**Proteome of ovarian follicle cells from a Drosophila melanogaster landing-pad control line (1 to 385 of 3085)**

Follicle cells, the somatic epithelium that surrounds the germline cyst in each egg chamber and is often compared to mammalian granulosa cells, were purified from the ovaries of adult female flies. These flies came from the attP landing-pad line that served as the no-transgene reference in a study of human AKT1 variants linked to juvenile granulosa cell tumors. They therefore show the baseline follicle-cell proteome without any exogenous AKT1.

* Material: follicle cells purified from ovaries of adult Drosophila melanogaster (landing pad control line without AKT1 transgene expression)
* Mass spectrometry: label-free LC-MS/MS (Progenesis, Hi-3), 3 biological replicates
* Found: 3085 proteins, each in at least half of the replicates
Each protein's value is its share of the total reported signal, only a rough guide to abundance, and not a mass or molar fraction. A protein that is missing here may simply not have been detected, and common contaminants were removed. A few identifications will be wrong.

rank	gene_or_accession	name	amount (%)
1	24585709	elongation factor 2b, isoform A	3
2	17137572	elongation factor 1alpha48D, isoform A	2.7
3	28574560		2
4	17647135	actin 57B, isoform A	1.8
5	17136518	stubarista, isoform A	1.8
6	18079273	stress-sensitive B, isoform A	1.6
7	24585671	histone H2B	1.6
8	195505112		1
9	17136320	ribosomal protein LP1, isoform A	0.92
10	442614522	ATP synthase-beta, isoform C	0.88
11	19922390	ribosomal protein S15, isoform A	0.79
12	24585673	histone H2A	0.78
13	17136248	eukaryotic initiation factor 4a, isoform C	0.76
14	17136564	alpha-Tubulin at 84B	0.73
15	20130247	ribosomal protein S24	0.69
16	24583248	ribosomal protein L7	0.67
17	17737967	heat shock protein cognate 4, isoform A	0.66
18	24655737	beta-Tubulin at 56D, isoform B	0.66
19	17933600	glyceraldehyde 3 phosphate dehydrogenase 2, isoform B	0.59
20	45549037	abnormal wing discs	0.57
21	24658560	bellwether	0.56
22	17136734	ribosomal protein S2, isoform A	0.56
23	21358499	CG7430, isoform A	0.55
24	17136632	porin, isoform A	0.54
25	24650747	ribosomal protein L4	0.54
26	24652322	14-3-3zeta, isoform D	0.54
27	17647245	T-complex chaperonin 5, isoform A	0.52
28	45550715	CG8036, isoform B	0.52
29	156750	actin	0.5
30	17647529	heat shock protein 83, isoform A	0.49
31	38047747	similar to Drosophila melanogaster betaTub56D, partial	0.49
32	24662946	ribosomal protein L10Ab, isoform A	0.49
33	24651001	Ef1gamma, isoform A	0.47
34	1699220		0.47
35	17647891	ribosomal protein S19a, isoform A	0.45
36	24656625	ribosomal protein L28, isoform A	0.42
37	1498589	20S proteasome alpha subunit PSMA5	0.41
38	24647881	malate dehydrogenase 2	0.4
39	17647887	ribosomal protein LP2, isoform A	0.39
40	17975542	histone H4 replacement, isoform C	0.38
41	17647799	protein disulfide isomerase, isoform A	0.38
42	24641402	heat shock protein cognate 3, isoform A	0.38
43	526479864		0.38
44	45549139	cyclophilin 1	0.38
45	1141790	nonmuscle myosin-II heavy chain	0.37
46	66771263		0.36
47	24666513		0.36
48	24651181	ribosomal protein S8, isoform C	0.35
49	17647883	ribosomal protein L23	0.35
50	229892355		0.34
51	17737731	ribosomal protein LP0, isoform A	0.33
52	54650868		0.33
53	33636453		0.33
54	17137228	cytochrome c proximal	0.33
55	442623966	elongation factor 1 beta	0.33
56	213515580		0.32
57	19528365		0.32
58	18921137	ribosomal protein L17, isoform D	0.3
59	20130249		0.3
60	17136882	ribosomal protein S18, isoform A	0.29
61	24640551	thioredoxin reductase-1, isoform B	0.29
62	18858089	lethal (1) G0230, isoform A	0.29
63	17647889	ribosomal protein S17	0.28
64	17137300	nascent polypeptide associated complex protein alpha subunit, isoform B	0.28
65	24655568	FK506-binding protein 2	0.27
66	24645441	calreticulin, isoform A	0.27
67	24663668	ribosomal protein S4, isoform A	0.27
68	313760720		0.26
69	20130403	Tudor-SN, isoform A	0.25
70	17136796	vacuolar H[+]-ATPase 55kD B subunit, isoform B	0.25
71	254693009		0.24
72	24665395	CG4169, isoform A	0.24
73	17137396	receptor of activated protein kinase C 1, isoform A	0.24
74	17137302	cytochrome c oxidase subunit Va, isoform A	0.24
75	24655502	ribosomal protein L23A	0.24
76	21357875	CG3731, isoform B	0.24
77	6573151	endoplasmic reticulum membrane fusion protein	0.24
78	21406656		0.24
79	21355917	Chd64, isoform B	0.23
80	24640124	knockdown, isoform B	0.23
81	17864298	hoi-polloi, isoform A	0.23
82	24583984	V-ATPase 69 kDa subunit 2, isoform A	0.23
83	17137026	ribosomal protein L11	0.23
84	21355083	cathD	0.22
85	17647879	ribosomal protein L13, isoform A	0.22
86	21357161	ribosomal protein L6, isoform B	0.22
87	17137142	nucleosome assembly protein 1, isoform A	0.22
88	21357009	ribosomal protein L18, isoform A	0.22
89	8170	unnamed protein product	0.22
90	17738283	nucleoplasmin, isoform A	0.21
91	21356159	ran, isoform A	0.21
92	17530801	myosin light chain cytoplasmic, isoform A	0.21
93	24646609	squid, isoform A	0.21
94	28416365		0.21
95	19921922	ribosomal protein L31, isoform B	0.21
96	24652557	ribosomal protein S15Ab	0.2
97	19921254	ribosomal protein L24	0.2
98	27819985	LD16326p, partial	0.2
99	25013110	SD12036p, partial	0.2
100	17136378	polyA-binding protein, isoform A	0.19
101	19922878	eIF-5A, isoform A	0.19
102	24659664		0.19
103	17647897	ribosomal protein S5a	0.19
104	17647425	fibrillarin	0.18
105	21357415	ornithine aminotransferase precursor	0.18
106	68051705		0.18
107	442631015	isocitrate dehydrogenase, isoform K	0.18
108	17933672	myosin light chain 2, isoform A	0.18
109	17157991	thioredoxin peroxidase 1, isoform A	0.18
110	161077242	lethal (2) 03709, isoform E	0.18
111	24583049	GDP dissociation inhibitor, isoform A	0.18
112	17864358	elongation factor Tu mitochondrial, isoform A	0.17
113	17137000	clathrin heavy chain, isoform A	0.17
114	21464458		0.17
115	116806184		0.17
116	28574668	Rtnl1, isoform A	0.17
117	24658585		0.17
118	17136612	vacuolar H[+] ATPase subunit 16-1, isoform A	0.17
119	17136698	bicaudal, isoform A	0.17
120	22023983	glyceraldehyde 3 phosphate dehydrogenase 1, isoform A	0.17
121	17136832	ribosomal protein S13, isoform A	0.16
122	17137560	TER94, isoform A	0.16
123	158534	T complex protein	0.16
124	21358615	CG7920, isoform A	0.16
125	24661884	ATP synthase, subunit b	0.16
126	21406650		0.16
127	17137578	thiolase	0.16
128	116806396		0.16
129	24581952	helicase at 25E, isoform A	0.16
130	19922746	ribosomal protein S16	0.16
131	28317158	LD07532p, partial	0.16
132	24664191	mitochondrial phosphate carrier protein, isoform A	0.16
133	17136728	heterogeneous nuclear ribonucleoprotein at 27C, isoform A	0.16
134	17136324	ribosomal protein S3	0.16
135	24647110	FK506-binding protein 1	0.15
136	85861121		0.15
137	27819773		0.15
138	18858095	ribosomal protein S28b	0.15
139	1208910	ribosomal protein L9	0.15
140	111145037	glyceraldehyde 3 phosphate dehydrogenase 2	0.15
141	20129705	ribosomal protein L21, isoform A	0.15
142	19921046	eEF1delta, isoform B	0.15
143	19921000	mitochondrial trifunctional protein alpha subunit, isoform A	0.14
144	19921848		0.14
145	375065958		0.14
146	283806731		0.14
147	45553475	glutamate dehydrogenase, isoform F	0.14
148	24585145	lethal (2) 37Cc, isoform A	0.14
149	17136318	ribosomal protein L36, isoform A	0.14
150	21357475	Hsc70Cb, isoform A	0.14
151	21392248		0.14
152	24581262	ribosomal protein S21, isoform A	0.13
153	17647885	ribosomal protein L18A	0.13
154	24645047	dipeptidyl aminopeptidase III, isoform C	0.13
155	62862016	ribosomal protein L15, isoform A	0.13
156	284793746		0.13
157	19921016		0.13
158	28572004	triose phosphate isomerase, isoform A	0.13
159	28574239	myosin heavy chain, isoform H	0.13
160	24645179		0.13
161	116007488	ribosomal protein L38, isoform A	0.13
162	6644386	dynein heavy chain	0.13
163	17136986	twinstar	0.13
164	208612573	cytochrome c oxidase subunit II	0.12
165	17137392	vacuolar H[+] ATPase 44kD C subunit, isoform A	0.12
166	20151469		0.12
167	24653595	heat shock protein cognate 5	0.12
168	18543325	Vap-33-1, isoform B	0.12
169	201065557		0.12
170	17137260	ATPase coupling factor 6, isoform A	0.12
171	17136866	ADP ribosylation factor 79F, isoform B	0.12
172	221468704	nucleosome remodeling factor - 38kD, isoform B	0.12
173	24647510	cctgamma, isoform A	0.12
174	17738227	histone H2A variant, isoform A	0.12
175	24661707	ribosomal protein S9, isoform A	0.12
176	24645865	ribosomal protein S25, isoform A	0.12
177	25012530		0.12
178	24647887	14-3-3epsilon, isoform B	0.11
179	17975567	ribosomal protein S15Aa, isoform D	0.11
180	24651125	ATP synthase-gamma chain, isoform A	0.11
181	21357965	Glycyl-tRNA synthetase, isoform A	0.11
182	195355723		0.11
183	17737759	karyopherin beta 3, isoform A	0.11
184	17737775	vacuolar H[+]-ATPase 26kD E subunit, isoform B	0.11
185	19922030	Translocon-associated protein delta	0.11
186	24641191	heat shock protein 60, isoform A	0.11
187	24665049	signal sequence receptor beta	0.11
188	11176	phosphoglycerate kinase	0.1
189	21358227		0.1
190	19922220	transport and golgi organization 7	0.1
191	21358145	CG11876, isoform D	0.1
192	20129971	CG6543, isoform A	0.1
193	17975579	ribosomal protein S14a, isoform B	0.1
194	24655003	Dodeca-satellite-binding protein 1, isoform C	0.1
195	17136958	chickadee, isoform A	0.1
196	24663646	ribosomal protein S12	0.1
197	19527533		0.1
198	45549263	eukaryotic initiation factor 3 p40 subunit, isoform A	0.1
199	17933656	NADH:ubiquinone reductase 42kD subunit precursor, isoform A	0.1
200	260310481		0.1
201	21355167	lost, isoform A	0.1
202	18859933	T-cp1zeta	0.1
203	17933648	chromatin assembly factor 1 subunit, isoform A	0.1
204	442618017	belle, isoform B	0.1
205	24649360	eukaryotic initiation factor 3 p66 subunit	0.099
206	20128923	CG2918, isoform A	0.098
207	161077703	yolk protein 2	0.096
208	21357223	Tyrosyl-tRNA synthetase	0.096
209	17981717	catalase	0.096
210	442616937	lethal (1) G0156, isoform D	0.096
211	21356151	NHP2, isoform A	0.095
212	356461080		0.095
213	2653397		0.095
214	21430870		0.094
215	45551540	CG6767, isoform B	0.094
216	24649395	regulatory particle non-ATPase 9, isoform A	0.094
217	17136880	ribosomal protein L27A, isoform A	0.093
218	24583960		0.093
219	24650984	regulatory particle non-ATPase 2, isoform A	0.093
220	24644479	Rm62, isoform A	0.093
221	19921140		0.093
222	38048731	similar to Drosophila melanogaster CG8415, partial	0.092
223	19922464		0.092
224	24584970	bicoid stability factor	0.092
225	40215555		0.092
226	21357739	glycoprotein 93	0.091
227	24647054	oligomycin sensitivity-conferring protein, isoform A	0.09
228	386763913	regulatory particle triple-A ATPase 4	0.09
229	1174382	Superoxide dismutase	0.09
230	24649976	ribosomal protein S27, isoform A	0.09
231	19921566	cytochrome c oxidase subunit IV, isoform A	0.089
232	20428641	26-29kD-proteinase	0.088
233	21358555	aluminum tubes, isoform G	0.088
234	442629560	alpha spectrin, isoform C	0.087
235	24645515	ribosomal protein S29, isoform A	0.086
236	24640397	translocase of outer membrane 40, isoform A	0.085
237	17864292	aconitase, isoform B	0.085
238	18858175		0.084
239	17137636		0.084
240	17864482	Valyl-tRNA synthetase, isoform A	0.083
241	19920382		0.083
242	17647231	calmodulin, isoform A	0.082
243	18921153	lethal (1) G0320	0.082
244	21358201	dipeptidase B, isoform A	0.082
245	24644059		0.081
246	24651273	ribosomal protein L32, isoform C	0.081
247	261824080		0.081
248	17737895	formaldehyde dehydrogenase	0.081
249	17864468	eukaryotic initiation factor 4E, isoform B	0.08
250	21356279	malic enzyme b, isoform A	0.08
251	116007382	ribosomal protein L5, isoform A	0.078
252	17864602	casein kinase IIalpha, isoform B	0.077
253	28573937	ubiquitin activating enzyme 1, isoform A	0.077
254	18860087	eukaryotic translation initiation factor 2alpha	0.076
255	17137152	ribosomal protein L22	0.076
256	19921126	deoxyuridine triphosphatase, isoform A	0.076
257	24646105	glorund, isoform A	0.076
258	17530825	ribosomal protein L7A, isoform D	0.076
259	111145081	aldolase	0.076
260	28574590	neural conserved at 73EF, isoform F	0.075
261	24640423		0.075
262	27820088	GH06781p, partial	0.075
263	254939745		0.075
264	28574010	CG2862, isoform A	0.074
265	17648125	yippee interacting protein 2	0.074
266	18860055	REG, isoform A	0.074
267	21357547	DnaJ-like-2, isoform A	0.074
268	386765177	sec23, isoform F	0.074
269	156800	alcohol dehydrogenase	0.073
270	21356859	regulatory particle non-ATPase 1	0.073
271	17136496	superoxide dismutase, isoform A	0.073
272	17738151	Tat-binding protein-1	0.072
273	24583414		0.072
274	17933554	ciboulot, isoform B	0.072
275	17137626	inos	0.072
276	24583944		0.071
277	18858127		0.071
278	18860063	regulatory particle triple-A ATPase 3	0.071
279	24650124	ribosomal protein L27, isoform A	0.071
280	21358039		0.07
281	17647377	eukaryotic initiation factor 2beta	0.069
282	21356029		0.069
283	17737927	proteasome 25kD subunit	0.069
284	464020		0.068
285	21711631		0.068
286	21357053	ribosomal protein L13A, isoform B	0.068
287	20976844		0.067
288	15291597		0.067
289	24640873	CG1354, isoform A	0.067
290	15291801		0.067
291	18921171	cathepsin B1, isoform A	0.067
292	24647376	mitochondrial single stranded DNA-binding protein, isoform A	0.066
293	17864394	ribosomal protein L37A, isoform A	0.066
294	17933602	proteasome 28kD subunit 1	0.065
295	24651247	CG7911, isoform A	0.065
296	195586231		0.065
297	24643243		0.065
298	17861846		0.065
299	17946379		0.064
300	313569900		0.064
301	24668401	Nopp140, isoform B	0.064
302	45553375	tropomyosin 1, isoform L	0.064
303	24638923	lethal (1) 1Bi	0.063
304	24640005	CG3011, isoform A	0.063
305	19922704		0.063
306	261338785		0.063
307	442622559	coro, isoform E	0.063
308	17137210	nervana 1, isoform A	0.062
309	24647046	eukaryotic initiation factor 2gamma, isoform B	0.062
310	3309275	karyopherin alpha 3	0.062
311	19922458	eIF3-S9, isoform B	0.061
312	19922916	CG4692, isoform B	0.061
313	24581334	CG17259, isoform A	0.061
314	442624643	Mov34, isoform B	0.061
315	324096506		0.06
316	20129879	CG13220, isoform A	0.06
317	28316937	SD17909p, partial	0.06
318	21483298		0.06
319	19921244		0.059
320	24668543	Isoleucyl-tRNA synthetase, isoform A	0.059
321	24648946	sar1, isoform A	0.059
322	194353462		0.059
323	158763	ubiquitin, partial	0.059
324	139697	Protein white	0.058
325	24648682		0.058
326	221330327		0.058
327	19920408		0.058
328	18859803	pretaporter, isoform A	0.057
329	17137592	Int6 homologue	0.057
330	281363473	ATP citrate lyase, isoform D	0.057
331	24650122	CG5028, isoform A	0.057
332	24646611	rasputin, isoform B	0.057
333	24585669	histone H1	0.056
334	28416333	RH49324p, partial	0.056
335	17137100	Rho1, isoform A	0.056
336	78706776	peroxiredoxin 5, isoform B	0.056
337	24648576	Na pump alpha subunit, isoform A	0.056
338	24639740	lethal (1) G0334, isoform C	0.056
339	24645384	rumpelstiltskin, isoform A	0.055
340	1168232	6-phosphogluconate dehydrogenase, decarboxylating	0.055
341	7412849	cytochrome c oxidase subunit I	0.055
342	17738077	ribosomal protein S20	0.055
343	24658292	CG4769, isoform A	0.055
344	18860049	nipsnap, isoform B	0.055
345	24652204	proteasome alpha7 subunit	0.054
346	21355573	proteasome beta5 subunit, isoform A	0.054
347	24580529	S-adenosylmethionine synthetase, isoform A	0.054
348	24662781	CG6084, isoform A	0.054
349	19923002	UDP-galactose 4'-epimerase, isoform A	0.053
350	20130199		0.053
351	19921068	Cullin-associated and neddylation-dissociated 1, isoform A	0.053
352	17137540	Hsp70/Hsp90 organizing protein homolog	0.053
353	28571730	CG5044, isoform B	0.052
354	21356001	lethal (2) 06225, isoform A	0.052
355	24640745	oligosaccharyltransferase 48kD subunit	0.052
356	157950	larva and adult myosin alkali light chain	0.052
357	221330099	updo, isoform B	0.052
358	442631983	trailer hitch, isoform H	0.052
359	18860083	ade5, isoform A	0.051
360	21357605	CG14476, isoform B	0.051
361	28574296	succinyl coenzyme A synthetase alpha subunit, isoform A	0.051
362	238637972		0.051
363	6707288	filamin1	0.051
364	21356347		0.051
365	62862344	eukaryotic initiation factor 4B, isoform B	0.051
366	508083071		0.051
367	17737445	phosphoglucose isomerase, isoform A	0.051
368	17137216	Rab11, isoform B	0.05
369	17738177	protein phosphatase 1alpha at 96A, isoform A	0.05
370	24581010	glycogen phosphorylase, isoform A	0.05
371	17647739	N-myristoyl transferase	0.05
372	28574516	CG33129, isoform E	0.05
373	17352481	ribonucleoside diphosphate reductase large subunit	0.05
374	17137288	succinate dehydrogenase A, isoform A	0.05
375	24661112	paramyosin, isoform A	0.05
376	21357229	regulatory particle non-ATPase 12	0.05
377	22026816	adenylate kinase-2	0.05
378	442632869	CG32164, isoform B	0.049
379	24650833	heterogeneous nuclear ribonucleoprotein at 98DE, isoform E	0.049
380	442621870	ferritin 2 light chain homologue, isoform E	0.049
381	17737405	proteasome 35kD subunit	0.049
382	17137602	supercoiling factor, isoform A	0.049
383	17647685	mitochondrial ribosomal protein S18B, isoform A	0.048
384	17137634		0.048
385	24582631	small ribonucleoprotein particle protein SmE	0.048

Translation machinery dominates the top of the list, led by elongation factor 2b and elongation factor 1alpha48D, together with many cytoplasmic ribosomal proteins. Core histones, actin and tubulins, chaperones such as Hsc4 and Hsp83, and mitochondrial proteins such as ATP synthase beta, the ADP/ATP carrier stress-sensitive B and porin fill out the most abundant rows. This is the profile expected of metabolically active epithelial cells.